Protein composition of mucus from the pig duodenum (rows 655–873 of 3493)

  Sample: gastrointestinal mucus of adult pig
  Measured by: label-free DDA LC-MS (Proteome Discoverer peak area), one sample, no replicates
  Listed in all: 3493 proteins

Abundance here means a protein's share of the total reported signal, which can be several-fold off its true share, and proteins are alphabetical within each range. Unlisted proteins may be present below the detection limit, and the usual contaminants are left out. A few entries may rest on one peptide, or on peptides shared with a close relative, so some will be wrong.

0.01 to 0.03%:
  A0A287ARG2, UBIQUITIN_CONJUGAT_2 domain-containing protein
  A0A5G2RD63, Zinc finger protein 350
  A1BG, Alpha-1B-glycoprotein
  ABHD6, Abhydrolase domain containing 6
  ACAT1, Acetyl-CoA acetyltransferase 1
  ACSL3, Acyl-CoA synthetase long chain family member 3
  ACSS1, Acetyl-coenzyme A synthetase 2-like, mitochondrial isoform 1
  ACTR2, Actin related protein 2
  ADH5, Uncharacterized protein
  ADK, Adenosine kinase
  ADRM1, Adhesion regulating molecule 1
  AHCYL1, Adenosylhomocysteinase like 1
  AHCYL2, Adenosylhomocysteinase like 2
  AK2, Adenylate kinase 2, mitochondrial
  AK3, Adenylate kinase 3
  ALDH1B1, Aldehyde dehydrogenase 1 family member B1
  ALDH5A1, Uncharacterized protein
  ANP32A, Acidic leucine-rich nuclear phosphoprotein 32 family member A
  ANXA11, Annexin
  ANXA6, Annexin
  AP1B1, AP complex subunit beta
  AP1G1, AP-1 complex subunit gamma-1
  AP2A1, AP-2 complex subunit alpha
  AP2B1, AP-2 complex subunit beta isoform b
  APMAP, Adipocyte plasma membrane associated protein
  ARPC1B, Actin-related protein 2/3 complex subunit
  ASC, Apoptosis-associated speck-like protein containing a CARD
  ATP1B3, Sodium/potassium-transporting ATPase subunit beta
  ATP2B1, Calcium-transporting ATPase
  ATP2B4, Calcium-transporting ATPase
  ATP5F1E, Uncharacterized protein
  BAIAP2L1, BAI1 associated protein 2 like 1
  C19orf10, Myeloid derived growth factor
  C1QBP, Complement C1q binding protein
  CA9, Carbonic anhydrase 9
  CAMK2G, Calcium/calmodulin dependent protein kinase II gamma
  CAND1, Cullin associated and neddylation dissociated 1
  CBR3, Carbonyl reductase NADPH 3
  CCAR2, DBC1 domain-containing protein
  CCT5, Chaperonin containing TCP1 subunit 5
  CD151, CD151 molecule (Raph blood group)
  CDHR2, Cadherin related family member 2
  CFD, Complement factor D
  CHTOP, Chromatin target of PRMT1
  CIAPIN1, Cytokine induced apoptosis inhibitor 1
  CLTB, Clathrin light chain
  CNPY2, Saposin B-type domain-containing protein
  COMT, Catechol O-methyltransferase
  COQ9, Coenzyme Q9
  CORO1A, Coronin-1A
  CORO1B, Coronin
  CORO2A, Coronin
  CPT2, Carn_acyltransf domain-containing protein
  CRAT, Carnitine O-acetyltransferase
  CTTN, Cortactin
  CYB5A, Cytochrome b5
  CYP3A29, Cytochrome P450 3A29
  DHRS1, Dehydrogenase/reductase 1
  DIABLO, Uncharacterized protein
  DLST, Dihydrolipoyllysine-residue succinyltransferase component of 2-oxoglutarate dehydrogenase complex, mitochondrial
  DNAJB1, J domain-containing protein
  DNM2, Dynamin 2
  DPP3, Dipeptidyl peptidase 3
  DQX1, DEAQ-box RNA dependent ATPase 1
  DSC2, Desmocollin 2
  DSG2, Desmoglein 2
  ECE2, 26S proteasome non-ATPase regulatory subunit 2
  ECHS1, Enoyl-CoA hydratase, mitochondrial
  EEF1E1, Uncharacterized protein
  EEF1G, Elongation factor 1-gamma
  EIF3E, Eukaryotic translation initiation factor 3 subunit E
  EIF3M, Eukaryotic translation initiation factor 3 subunit M
  EIF5, Uncharacterized protein
  ELOC, Elongin C
  ENO3, Beta-enolase
  FAM120A, Family with sequence similarity 120A
  FAM162A, Family with sequence similarity 162 member A
  FAM3C, Family with sequence similarity 3 member C
  FARSA, Phenylalanine--tRNA ligase alpha subunit
  FN1, Fibronectin 1
  FOCAD, Focadhesin
  FUCA1, Alpha-L-fucosidase
  GALK2, Galactokinase 2
  GAMT, Guanidinoacetate N-methyltransferase
  GHITM, Growth hormone-inducible transmembrane protein
  GIPC2, GIPC PDZ domain containing family member 2
  GSTK1, Glutathione S-transferase kappa
  GSTM3, Glutathione S-transferase
  H2AFY, H2A histone family member Y
  HADHB, Uncharacterized protein
  HMGB1, High mobility group protein B1
  HMGB2, High mobility group protein B2
  HNRNPA0, Heterogeneous nuclear ribonucleoprotein A0
  HNRNPA3, Heterogeneous nuclear ribonucleoprotein A3
  HNRNPC, Heterogeneous nuclear ribonucleoproteins C1/C2 isoform X1
  HNRNPUL2, Uncharacterized protein
  HSD17B10, Hydroxysteroid 17-beta dehydrogenase 10
  HSD17B4, Hydroxysteroid 17-beta dehydrogenase 4
  ILVBL, Acetolactate synthase-like protein isoform X2
  IQGAP1, IQ motif containing GTPase activating protein 1
  ITLN2, Intelectin 2
  KHSRP, KH-type splicing regulatory protein
  KIF5B, Kinesin-like protein
  KLC4, Kinesin light chain 4
  LOC100153359, Multidrug resistance-associated protein 4
  LOC100522130, Fumarylacetoacetase-like C-terminal domain-containing protein
  LOC100523310, GB1/RHD3-type G domain-containing protein
  LOC100736850, B30.2/SPRY domain-containing protein
  LOC106508184, B30.2/SPRY domain-containing protein
  LOC110260088, Eukaryotic translation initiation factor 3 subunit C
  LOC110261008, 17beta-estradiol 17-dehydrogenase
  LONP1, Uncharacterized protein
  LSS, Terpene cyclase/mutase family member
  LUM, Lumican
  MAN1A1, Mannosyl-oligosaccharide 1,2-alpha-mannosidase IA
  MAPK3, Mitogen-activated protein kinase 3
  MARCKS, Myristoylated alanine rich protein kinase C substrate
  MARK2, Non-specific serine/threonine protein kinase
  MARS, Methionyl-tRNA synthetase
  MGST1, Microsomal glutathione S-transferase 1
  MX1, Interferon-induced GTP-binding protein Mx1
  MYL12A, Myosin light chain 12A
  MYO15B, Uncharacterized protein
  MZB1, Marginal zone B-and B1-cell-specific protein
  NDUFA13, Uncharacterized protein
  NDUFA5, NADH:ubiquinone oxidoreductase subunit A5
  NDUFA8, CHCH domain-containing protein
  NDUFA9, NADH:ubiquinone oxidoreductase subunit A9
  NDUFB11, NADH:ubiquinone oxidoreductase subunit B11
  NDUFS2, NADH:ubiquinone oxidoreductase core subunit S2
  NME3, Nucleoside diphosphate kinase
  NOP56, NOP56 ribonucleoprotein
  NOP58, NOP58 ribonucleoprotein
  NPEPPS, Aminopeptidase puromycin sensitive
  NPG2, Protegrin-2
  NUDC, CS domain-containing protein
  OLA1, Obg like ATPase 1
  ORMDL1, ORM1-like protein
  OTC, Ornithine carbamoyltransferase, mitochondrial
  PAK1, P21 (RAC1) activated kinase 1
  PAK2, Non-specific serine/threonine protein kinase
  PCYT2, Ethanolamine-phosphate cytidylyltransferase isoform 1
  PDLIM1, Uncharacterized protein
  PDXK, Pyridoxal kinase
  PEPD, Peptidase D
  PFKL, 6-phosphofructokinase
  PFKM, ATP-dependent 6-phosphofructokinase
  PGD, 6-phosphogluconate dehydrogenase, decarboxylating
  PHPT1, 14 kDa phosphohistidine phosphatase
  PKIB, cAMP-dependent protein kinase inhibitor
  PKP2, Plakophilin 2
  POF1B, POF1B actin binding protein
  PPA2, Pyrophosphatase (inorganic) 2
  PSMA2, Proteasome subunit alpha type
  PSMA7, Proteasome subunit alpha type
  PSMB9, Proteasome subunit beta
  PSMC1, 26S protease regulatory subunit 4
  PSMC3, Proteasome 26S subunit, ATPase 3
  PSMD13, Proteasome 26S subunit, non-ATPase 13
  PSMD6, Proteasome 26S subunit, non-ATPase 6
  PTMA, Prothymosin alpha
  PURA, Purine rich element binding protein A
  PYGL, Uncharacterized protein
  PZP, Uncharacterized protein
  RAB11B, Uncharacterized protein
  RAB2A, RAB2A, member RAS oncogene family
  RAB5C, Uncharacterized protein
  RAC1, Rac family small GTPase 1
  RALY, RALY heterogeneous nuclear ribonucleoprotein
  RAP1B, RAP1B, member of RAS oncogene family
  RBM39, RNA binding motif protein 39
  RBP2, Retinol-binding protein 2
  RPL13, 60S ribosomal protein L13
  RPL13A, 60S ribosomal protein L13a
  RPL24, Ribosomal protein L24
  RPL27, Large ribosomal subunit protein eL27
  RPL35A, Uncharacterized protein
  RPS10, Uncharacterized protein
  RPS27, 40S ribosomal protein S27
  RRAS2, Uncharacterized protein
  RTCB, tRNA-splicing ligase RtcB homolog
  S100A10, Protein S100-A10
  SAR1A, Small COPII coat GTPase SAR1A
  SARS, Serine--tRNA ligase, cytoplasmic isoform a
  SCFD1, Sec1 family domain containing 1
  SDC1, Syndecan 1
  SEPTIN11, Septin 11
  SEPTIN7, Septin 7
  SERPINA1, Alpha-1-antitrypsin
  SF3B3, Splicing factor 3B subunit 3
  SLC25A24, Uncharacterized protein
  SLC27A4, Solute carrier family 27 member 4
  SLC5A10, Phosphoribosyl pyrophosphate synthase-associated protein 2 isoform 1
  SND1, Staphylococcal nuclease and tudor domain containing 1
  SNRNP70, Small nuclear ribonucleoprotein U1 subunit 70
  SNRPD1, Small nuclear ribonucleoprotein Sm D1
  SPAG8, Sperm associated antigen 8
  SPTB, Spectrin beta, erythrocytic
  SRSF4, Serine and arginine rich splicing factor 4
  SRSF6, Uncharacterized protein
  SSR3, Signal sequence receptor subunit 3
  STIP1, Stress induced phosphoprotein 1
  STOML2, Stomatin like 2
  STX12, Uncharacterized protein
  SUCLG1, Succinate--CoA ligase
  SYNCRIP, Synaptotagmin binding cytoplasmic RNA interacting protein
  TARDBP, TAR DNA binding protein
  TAX1BP3, Tax1-binding protein 3
  TJP2, Uncharacterized protein
  TLN2, Talin 2
  TOMM70, Mitochondrial import receptor subunit TOM70
  TPM1, Tropomyosin alpha-1 chain
  TPM2, Uncharacterized protein
  TPM4, Tropomyosin alpha-4 chain
  TTLL12, Tubulin tyrosine ligase like 12
  UQCRC1, Ubiquinol-cytochrome c reductase core protein 1
  USP5, Ubiquitin specific peptidase 5
  VSIG1, NACHT domain-containing protein
  ZBTB22, Zinc finger and BTB domain containing 22